**Soluble proteome of post-mortem human retina (superior-nasal region) from non-demented donors (lysis buffer extract) (1 to 245 of 4416)**

The right eyes of donors without dementia were frozen after autopsy, and retina was later taken from the superior-nasal region. Proteins were first extracted with a mild, detergent-free buffer that captures mainly cytoplasmic and loosely membrane-associated proteins. The remaining tissue was then re-extracted with detergent, which is profiled separately.

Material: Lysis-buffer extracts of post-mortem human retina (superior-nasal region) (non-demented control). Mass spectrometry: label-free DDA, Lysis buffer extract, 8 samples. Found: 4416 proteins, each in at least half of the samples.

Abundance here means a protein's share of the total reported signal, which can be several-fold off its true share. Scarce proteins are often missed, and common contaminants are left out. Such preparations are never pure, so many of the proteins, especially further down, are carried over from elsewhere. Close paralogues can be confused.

| Gene | Protein | Amount (%) | Known location |
| --- | --- | --- | --- |
| GAPDH | Glyceraldehyde-3-phosphate dehydrogenase | 4.7 | cytoplasm and cytosol |
| ENO1 | Alpha-enolase | 4.2 | cytoplasm and cell membrane |
| PKM | Pyruvate kinase PKM | 4.1 | cytoplasm and nucleus |
| CKB | Creatine kinase B-type | 3.5 | cytoplasm and cytosol |
| CA2 | Carbonic anhydrase 2 | 1.6 | cytoplasm and cell membrane |
| ENO2 | Gamma-enolase | 1.5 | cytoplasm and cell membrane |
| TPI1 | Triosephosphate isomerase | 1.5 | cytoplasm |
| PGK1 | Phosphoglycerate kinase 1 | 1.4 | cytoplasm and cytosol |
| ALDOC | Fructose-bisphosphate aldolase C | 1.3 |  |
| LDHA | L-lactate dehydrogenase A chain | 1.2 | cytoplasm |
| TALDO1 | Transaldolase | 1.1 | nucleus and cytoplasm |
| ALDOA | Fructose-bisphosphate aldolase A | 0.99 | cytoplasm and myofibril |
| GOT2 | Aspartate aminotransferase, mitochondrial | 0.98 | mitochondrion and cell membrane |
| TF | Serotransferrin | 0.86 | secreted |
| VIM | Vimentin | 0.79 | cytoplasm and cytoskeleton |
| LDHB | L-lactate dehydrogenase B chain | 0.74 | cytoplasm and mitochondrion |
| PEBP1 | Phosphatidylethanolamine-binding protein 1 | 0.61 | cytoplasm |
| GPI | Glucose-6-phosphate isomerase | 0.58 | cytoplasm and secreted |
| CRABP1 | Cellular retinoic acid-binding protein 1 | 0.5 | cytoplasm |
| TKT | Transketolase | 0.49 |  |
| PARK7 | Parkinson disease protein 7 | 0.48 | cell membrane and cytoplasm |
| DPYSL2 | Dihydropyrimidinase-related protein 2 | 0.46 | cytoplasm and cytosol |
| ATP5F1B | ATP synthase F(1) complex subunit beta, mitochondrial | 0.45 | mitochondrion |
| SFPQ | Splicing factor, proline- and glutamine-rich | 0.44 | nucleus and cytoplasm |
| PRDX6 | Peroxiredoxin-6 | 0.42 | cytoplasm and lysosome |
| PSMD11 | 26S proteasome non-ATPase regulatory subunit 11 | 0.41 | nucleus and cytoplasm |
| HSPA8 | Heat shock cognate 71 kDa protein | 0.41 | cytoplasm and melanosome |
| CS | Citrate synthase, mitochondrial | 0.39 | mitochondrion |
| SERPINA1 | Alpha-1-antitrypsin | 0.39 | secreted and endoplasmic reticulum |
| ATP5F1A | ATP synthase F(1) complex subunit alpha, mitochondrial | 0.39 | mitochondrion and cell membrane |
| GLUL | Glutamine synthetase | 0.38 | cytoplasm and cytosol |
| MDH1 | Malate dehydrogenase, cytoplasmic | 0.37 | cytoplasm and cytosol |
| UBE2O | (E3-independent) E2 ubiquitin-conjugating enzyme | 0.37 | cytoplasm and nucleus |
| TUBA1A | Tubulin alpha-1A chain | 0.36 | cytoplasm and cytoskeleton |
| ACO2 | Aconitate hydratase, mitochondrial | 0.36 | mitochondrion |
| SPTAN1 | Spectrin alpha chain, non-erythrocytic 1 | 0.36 | cytoplasm and cytoskeleton |
| PGAM1 | Phosphoglycerate mutase 1 | 0.35 |  |
| NME1 | Nucleoside diphosphate kinase A | 0.35 | cytoplasm and nucleus |
| RPS8 | Small ribosomal subunit protein eS8 | 0.34 | cytoplasm and membrane |
| WDR1 | WD repeat-containing protein 1 | 0.34 | cytoplasm and cytoskeleton |
| YWHAE | 14-3-3 protein epsilon | 0.33 | nucleus and cytoplasm |
| MDH2 | Malate dehydrogenase, mitochondrial | 0.33 | mitochondrion |
| MAP2 | Microtubule-associated protein 2 | 0.32 | cytoplasm and cytoskeleton |
| RCVRN | Recoverin | 0.31 | photoreceptor inner segment and cell projection |
| YWHAZ | 14-3-3 protein zeta/delta | 0.31 | cytoplasm and melanosome |
| ACTB | Actin, cytoplasmic 1 | 0.3 | cytoplasm and cytoskeleton |
| SAG | S-arrestin | 0.3 | cell projection and cilium |
| ALDH9A1 | 4-trimethylaminobutyraldehyde dehydrogenase | 0.3 | cytoplasm and cytosol |
| MAP1B | Microtubule-associated protein 1B | 0.3 | cytoplasm and cytoskeleton |
| GOT1 | Aspartate aminotransferase, cytoplasmic | 0.29 | cytoplasm |
| GSTP1 | Glutathione S-transferase P | 0.29 | cytoplasm and mitochondrion |
| HNRNPA2B1 | Heterogeneous nuclear ribonucleoproteins A2/B1 | 0.29 | nucleus and nucleoplasm |
| CRYAB | Alpha-crystallin B chain | 0.29 | cytoplasm and nucleus |
| PADI2 | Protein-arginine deiminase type-2 | 0.29 | cytoplasm |
| GFAP | Glial fibrillary acidic protein | 0.27 | cytoplasm |
| ANXA6 | Annexin A6 | 0.27 | cytoplasm and melanosome |
| BASP1 | Brain acid soluble protein 1 | 0.27 | cell membrane and cell projection |
| AGL | Glycogen debranching enzyme | 0.27 | cytoplasm |
| DPYSL3 | Dihydropyrimidinase-related protein 3 | 0.27 | cytoplasm and cell projection |
| GC | Vitamin D-binding protein | 0.27 | secreted |
| PPIA | Peptidyl-prolyl cis-trans isomerase A | 0.26 | cytoplasm and secreted |
| DDAH1 | N(G),N(G)-dimethylarginine dimethylaminohydrolase 1 | 0.26 |  |
| CKMT1A | Creatine kinase U-type, mitochondrial | 0.26 | mitochondrion |
| CRYM | Ketimine reductase mu-crystallin | 0.26 | cytoplasm |
| CALU | Calumenin | 0.26 | endoplasmic reticulum and Golgi |
| CLIC6 | Chloride intracellular channel protein 6 | 0.25 | cytoplasm and cell membrane |
| MAP4 | Microtubule-associated protein 4 | 0.25 | cytoplasm and cytoskeleton |
| EPB41L2 | Band 4.1-like protein 2 | 0.25 | cytoplasm and cytoskeleton |
| ANXA5 | Annexin A5 | 0.25 |  |
| CALR | Calreticulin | 0.24 | endoplasmic reticulum and cytoplasm |
| SCRN1 | Secernin-1 | 0.24 | cytoplasm |
| A2M | Alpha-2-macroglobulin | 0.22 | secreted |
| HNRNPA1 | Heterogeneous nuclear ribonucleoprotein A1 | 0.22 | nucleus and cytoplasm |
| PCLO | Protein piccolo | 0.22 | presynaptic active zone |
| NPEPPS | Puromycin-sensitive aminopeptidase | 0.22 | cytoplasm and cytosol |
| AHCY | Adenosylhomocysteinase | 0.21 | cytoplasm and melanosome |
| PCBP4 | Poly(rC)-binding protein 4 | 0.21 | cytoplasm |
| DBI | Acyl-CoA-binding protein | 0.21 | endoplasmic reticulum and Golgi |
| STIP1 | Stress-induced-phosphoprotein 1 | 0.2 | cytoplasm and nucleus |
| GSN | Gelsolin | 0.2 | cytoplasm and cytoskeleton |
| CALM3 | Calmodulin-3 | 0.2 | cytoplasm and cytoskeleton |
| AKAP12 | A-kinase anchor protein 12 | 0.19 | cytoplasm and cell cortex |
| PGD | 6-phosphogluconate dehydrogenase, decarboxylating | 0.19 | cytoplasm |
| RLBP1 | Retinaldehyde-binding protein 1 | 0.19 | cytoplasm |
| PYGB | Glycogen phosphorylase, brain form | 0.19 |  |
| GLO1 | Lactoylglutathione lyase | 0.19 |  |
| PPA1 | Inorganic pyrophosphatase | 0.18 | cytoplasm |
| GDI2 | Rab GDP dissociation inhibitor beta | 0.17 | cytoplasm and membrane |
| FH | Fumarate hydratase, mitochondrial | 0.17 | mitochondrion and cytoplasm |
| CTSD | Cathepsin D | 0.16 | lysosome and melanosome |
| UCHL1 | Ubiquitin carboxyl-terminal hydrolase isozyme L1 | 0.16 | cytoplasm and endoplasmic reticulum |
| HSPA4 | Heat shock 70 kDa protein 4 | 0.16 | cytoplasm |
| CNDP2 | Cytosolic non-specific dipeptidase | 0.16 | cytoplasm |
| GDI1 | Rab GDP dissociation inhibitor alpha | 0.16 | cytoplasm and Golgi |
| FSCN1 | Fascin | 0.15 | cytoplasm and cytosol |
| STXBP1 | Syntaxin-binding protein 1 | 0.15 | cytoplasm and cytosol |
| NCAM1 | Neural cell adhesion molecule 1 | 0.15 | cell membrane and secreted |
| FABP7 | Fatty acid-binding protein, brain | 0.15 | cytoplasm |
| ACTBL2 | Beta-actin-like protein 2 | 0.15 | cytoplasm and cytoskeleton |
| DPYSL5 | Dihydropyrimidinase-related protein 5 | 0.15 | cytoplasm |
| H4C1 | Histone H4 | 0.14 | nucleus and chromosome |
| NMT1 | Glycylpeptide N-tetradecanoyltransferase 1 | 0.14 | cytoplasm and cytosol |
| SLC29A1 | Equilibrative nucleoside transporter 1 | 0.14 | basolateral cell membrane and apical cell membrane |
| KTN1 | Kinectin | 0.14 | endoplasmic reticulum |
| ESD | S-formylglutathione hydrolase | 0.14 | cytoplasm and cytoplasmic vesicle |
| CRMP1 | Dihydropyrimidinase-related protein 1 | 0.14 | cytoplasm and cytoskeleton |
| PPP3CA | Protein phosphatase 3 catalytic subunit alpha | 0.14 | cytoplasm and cell membrane |
| GSTO1 | Glutathione S-transferase omega-1 | 0.14 | cytoplasm and cytosol |
| COMT | Catechol O-methyltransferase | 0.14 | cytoplasm and cell membrane |
| GANAB | Neutral alpha-glucosidase AB | 0.14 | endoplasmic reticulum and Golgi |
| SOD1 | Superoxide dismutase [Cu-Zn] | 0.14 | cytoplasm and nucleus |
| NDUFA13 | NADH dehydrogenase [ubiquinone] 1 alpha subcomplex subunit 13 | 0.13 | mitochondrion and nucleus |
| TPP2 | Tripeptidyl-peptidase 2 | 0.13 | cytoplasm and nucleus |
| HNRNPA3 | Heterogeneous nuclear ribonucleoprotein A3 | 0.13 | nucleus |
| HNRNPL | Heterogeneous nuclear ribonucleoprotein L | 0.13 | nucleus and nucleoplasm |
| ABCA4 | Retinal-specific phospholipid-transporting ATPase ABCA4 | 0.13 | membrane and endoplasmic reticulum |
| HK1 | Hexokinase-1 | 0.13 | mitochondrion and cytoplasm |
| ADH5 | Alcohol dehydrogenase class-3 | 0.12 | cytoplasm |
| P4HB | Protein disulfide-isomerase | 0.12 | endoplasmic reticulum and melanosome |
| SPTBN1 | Spectrin beta chain, non-erythrocytic 1 | 0.12 | cytoplasm and cytoskeleton |
| AHNAK | Neuroblast differentiation-associated protein AHNAK | 0.12 | nucleus |
| MAP6 | Microtubule-associated protein 6 | 0.12 | cytoplasm and cytoskeleton |
| SHTN1 | Shootin-1 | 0.12 | perikaryon and cell projection |
| HSPA1B | Heat shock 70 kDa protein 1B | 0.12 | cytoplasm and cytoskeleton |
| QDPR | Dihydropteridine reductase | 0.11 |  |
| LMNB2 | Lamin-B2 | 0.11 | nucleus |
| GSKIP | GSK3B-interacting protein | 0.11 | cytoplasm and nucleus |
| TLN1 | Talin-1 | 0.11 | cell projection and ruffle membrane |
| ME1 | NADP-dependent malic enzyme | 0.11 | cytoplasm |
| ATP6V1A | V-type proton ATPase catalytic subunit A | 0.11 | cytoplasm and cytosol |
| CRYZ | Quinone oxidoreductase | 0.11 | cytoplasm |
| HSPA5 | Endoplasmic reticulum chaperone BiP | 0.11 | endoplasmic reticulum and melanosome |
| PRDX2 | Peroxiredoxin-2 | 0.1 | cytoplasm |
| GUK1 | Guanylate kinase | 0.1 | photoreceptor inner segment and cytoplasm |
| RBP1 | Retinol-binding protein 1 | 0.1 | cytoplasm and lipid droplet |
| AKR1B1 | Aldo-keto reductase family 1 member B1 | 0.1 | cytoplasm |
| PGM2 | Phosphopentomutase | 0.1 | cytoplasm and cytosol |
| VPS35 | Vacuolar protein sorting-associated protein 35 | 0.1 | cytoplasm and membrane |
| GPD2 | Glycerol-3-phosphate dehydrogenase, mitochondrial | 0.1 | mitochondrion |
| USP11 | Ubiquitin carboxyl-terminal hydrolase 11 | 0.1 | nucleus and cytoplasm |
| FLNA | Filamin-A | 0.098 | cytoplasm and cell cortex |
| HSPA9 | Stress-70 protein, mitochondrial | 0.098 | mitochondrion and nucleus |
| PLEC | Plectin | 0.098 | cytoplasm and cytoskeleton |
| PRDX1 | Peroxiredoxin-1 | 0.097 | cytoplasm and melanosome |
| PREP | Prolyl endopeptidase | 0.097 | cytoplasm |
| TXNRD1 | Thioredoxin reductase 1, cytoplasmic | 0.096 | cytoplasm and nucleus |
| GNGT1 | Guanine nucleotide-binding protein G(T) subunit gamma-T1 | 0.095 | cell membrane |
| PDIA3 | Protein disulfide-isomerase A3 | 0.093 | endoplasmic reticulum and melanosome |
| HNRNPD | Heterogeneous nuclear ribonucleoprotein D0 | 0.093 | nucleus and cytoplasm |
| RTN4 | Reticulon-4 | 0.092 | endoplasmic reticulum and cell membrane |
| CALB2 | Calretinin | 0.092 | synapse and cell projection |
| IMPG2 | Interphotoreceptor matrix proteoglycan 2 | 0.092 | photoreceptor outer segment membrane and photoreceptor inner segment membrane |
| OXCT1 | Succinyl-CoA:3-ketoacid coenzyme A transferase 1, mitochondrial | 0.092 | mitochondrion |
| PSAP | Prosaposin | 0.091 | lysosome and secreted |
| PTMS | Parathymosin | 0.091 |  |
| RBP3 | Retinol-binding protein 3 | 0.091 | secreted and extracellular space |
| LTA4H | Leukotriene A-4 hydrolase | 0.091 | cytoplasm |
| CYCS | Cytochrome c | 0.091 | mitochondrion |
| MAP1A | Microtubule-associated protein 1A | 0.089 | cytoplasm and cytoskeleton |
| COTL1 | Coactosin-like protein | 0.088 | cytoplasm and cytoskeleton |
| HNRNPC | Heterogeneous nuclear ribonucleoproteins C1/C2 | 0.087 | nucleus |
| ALDH2 | Aldehyde dehydrogenase, mitochondrial | 0.087 | mitochondrion |
| ATP5PD | ATP synthase peripheral stalk subunit d, mitochondrial | 0.086 | mitochondrion |
| CTTN | Src substrate cortactin | 0.085 | cytoplasm and cytoskeleton |
| CCAR1 | Cell division cycle and apoptosis regulator protein 1 | 0.083 | cytoplasm and perinuclear region |
| CLTC | Clathrin heavy chain 1 | 0.083 | cytoplasmic vesicle membrane and membrane |
| RPL6 | Large ribosomal subunit protein eL6 | 0.082 | cytoplasm and cytosol |
| ATP6V1B2 | V-type proton ATPase subunit B, brain isoform | 0.081 | apical cell membrane and melanosome |
| NCL | Nucleolin | 0.081 | nucleus and nucleolus |
| PACSIN1 | Protein kinase C and casein kinase substrate in neurons protein 1 | 0.08 | cytoplasm and cell projection |
| PGM1 | Phosphoglucomutase-1 | 0.08 | cytoplasm |
| LAMB2 | Laminin subunit beta-2 | 0.08 | secreted and extracellular space |
| ANK2 | Ankyrin-2 | 0.079 | cytoplasm and cytoskeleton |
| PNP | Purine nucleoside phosphorylase | 0.079 | cytoplasm |
| PSMB1 | Proteasome subunit beta type-1 | 0.079 | cytoplasm and nucleus |
| HNRNPK | Heterogeneous nuclear ribonucleoprotein K | 0.078 | cytoplasm and nucleus |
| HPX | Hemopexin | 0.078 | secreted |
| HP | Haptoglobin | 0.077 | secreted |
| IGHG1 | Immunoglobulin heavy constant gamma 1 | 0.077 | secreted and cell membrane |
| DDB1 | DNA damage-binding protein 1 | 0.076 | cytoplasm and nucleus |
| C3 | Complement C3 | 0.076 | secreted and cell surface |
| IMPG1 | Interphotoreceptor matrix proteoglycan 1 | 0.076 | cell projection and cilium |
| NES | Nestin | 0.076 |  |
| ADSL | Adenylosuccinate lyase | 0.075 |  |
| PEA15 | Astrocytic phosphoprotein PEA-15 | 0.074 | cytoplasm |
| MAPT | Microtubule-associated protein tau | 0.073 | cytoplasm and cytosol |
| RPS25 | Small ribosomal subunit protein eS25 | 0.073 | cytoplasm |
| ASL | Argininosuccinate lyase | 0.073 |  |
| TUBB3 | Tubulin beta-3 chain | 0.073 | cytoplasm and cytoskeleton |
| MPST | 3-mercaptopyruvate sulfurtransferase | 0.072 | cytoplasm and mitochondrion |
| YWHAB | 14-3-3 protein beta/alpha | 0.072 | cytoplasm and melanosome |
| HSPE1 | 10 kDa heat shock protein, mitochondrial | 0.071 | mitochondrion |
| PSAT1 | Phosphoserine aminotransferase | 0.071 |  |
| VCP | Transitional endoplasmic reticulum ATPase | 0.071 | cytoplasm and cytosol |
| IDH1 | Isocitrate dehydrogenase [NADP] cytoplasmic | 0.07 | cytoplasm and cytosol |
| ABAT | 4-aminobutyrate aminotransferase, mitochondrial | 0.069 | mitochondrion |
| ST13 | Hsc70-interacting protein | 0.068 | cytoplasm |
| GATD3B | Putative glutamine amidotransferase-like class 1 domain-containing protein 3B, mitochondrial | 0.068 |  |
| DPYSL4 | Dihydropyrimidinase-related protein 4 | 0.068 | cytoplasm |
| NEFM | Neurofilament medium polypeptide | 0.067 | cytoplasm and cytoskeleton |
| AK1 | Adenylate kinase isoenzyme 1 | 0.067 | cytoplasm |
| PLXNB2 | Plexin-B2 | 0.065 | cell membrane |
| CRYL1 | Lambda-crystallin homolog | 0.065 | cytoplasm |
| AARS1 | Alanine--tRNA ligase, cytoplasmic | 0.065 | cytoplasm and nucleus |
| MTDH | Protein LYRIC | 0.064 | endoplasmic reticulum and nucleus |
| PRDX5 | Peroxiredoxin-5, mitochondrial | 0.064 | mitochondrion and cytoplasm |
| DLD | Dihydrolipoyl dehydrogenase, mitochondrial | 0.064 | mitochondrion and nucleus |
| PACSIN3 | Protein kinase C and casein kinase substrate in neurons protein 3 | 0.064 | cytoplasm and cell membrane |
| CDKN1B | Cyclin-dependent kinase inhibitor 1B | 0.064 | nucleus and cytoplasm |
| ALDH7A1 | Alpha-aminoadipic semialdehyde dehydrogenase | 0.063 | cytoplasm and cytosol |
| NPM1 | Nucleophosmin | 0.063 | nucleus and nucleolus |
| ANP32A | Acidic leucine-rich nuclear phosphoprotein 32 family member A | 0.063 | nucleus and cytoplasm |
| LMAN2 | Vesicular integral-membrane protein VIP36 | 0.062 | endoplasmic reticulum and Golgi |
| CFL1 | Cofilin-1 | 0.062 | nucleus and cytoplasm |
| SNCG | Gamma-synuclein | 0.061 | cytoplasm and perinuclear region |
| GLIPR2 | Golgi-associated plant pathogenesis-related protein 1 | 0.061 | Golgi |
| SSB | Lupus La protein | 0.061 | nucleus |
| VCAN | Versican core protein | 0.061 | secreted and extracellular space |
| SURF1 | Surfeit locus protein 1 | 0.061 | mitochondrion |
| HSP90B1 | Endoplasmin | 0.061 | endoplasmic reticulum and sarcoplasmic reticulum lumen |
| CA1 | Carbonic anhydrase 1 | 0.06 | cytoplasm |
| SET | Protein SET | 0.06 | cytoplasm and cytosol |
| GRHPR | Glyoxylate reductase/hydroxypyruvate reductase | 0.059 |  |
| SELENBP1 | Methanethiol oxidase | 0.059 | nucleus and cytoplasm |
| SDHA | Succinate dehydrogenase [ubiquinone] flavoprotein subunit, mitochondrial | 0.058 | mitochondrion |
| ATP1A3 | Sodium/potassium-transporting ATPase subunit alpha-3 | 0.058 | cell membrane |
| AHNAK2 | Protein AHNAK2 | 0.057 | nucleus |
| KHSRP | Far upstream element-binding protein 2 | 0.057 | nucleus and cytoplasm |
| VDAC1 | Non-selective voltage-gated ion channel VDAC1 | 0.057 | mitochondrion and cell membrane |
| GSTM3 | Glutathione S-transferase Mu 3 | 0.056 | cytoplasm |
| PFN1 | Profilin-1 | 0.056 | cytoplasm and cytoskeleton |
| RS1 | Retinoschisin | 0.056 | secreted and cell membrane |
| ATP6V1E1 | V-type proton ATPase subunit E 1 | 0.056 | apical cell membrane and cytoplasmic vesicle |
| CP | Ceruloplasmin | 0.056 | secreted |
| TUBA4A | Tubulin alpha-4A chain | 0.055 | cytoplasm and cytoskeleton |
| H1-2 | Histone H1.2 | 0.055 | nucleus and chromosome |
| CLTB | Clathrin light chain B | 0.055 | cytoplasmic vesicle membrane and membrane |
| CLU | Clusterin | 0.054 | secreted and cytoplasm |
| DYNC1H1 | Cytoplasmic dynein 1 heavy chain 1 | 0.054 | cytoplasm and cytoskeleton |
| YWHAG | 14-3-3 protein gamma | 0.054 | cytoplasm and cytosol |
| HSPD1 | 60 kDa heat shock protein, mitochondrial | 0.054 | mitochondrion |
| CNGB1 | Cyclic nucleotide-gated channel beta-1 | 0.053 | cell membrane and cell projection |
| YWHAQ | 14-3-3 protein theta | 0.053 | cytoplasm |
| CAST | Calpastatin | 0.053 |  |
| ABLIM1 | Actin-binding LIM protein 1 | 0.053 | cytoplasm and cytoskeleton |

Values are each protein's share of total measured intensity, not absolute amounts. Serotransferrin and alpha-1-antitrypsin are abundant, which points to blood and vitreous carried over with the post-mortem retina. Among the abundant proteins, glycolytic enzymes, creatine kinase B and carbonic anhydrase 2 dominate. Retinal cell markers include recoverin from photoreceptors, glutamine synthetase from Müller glia, and CRABP1.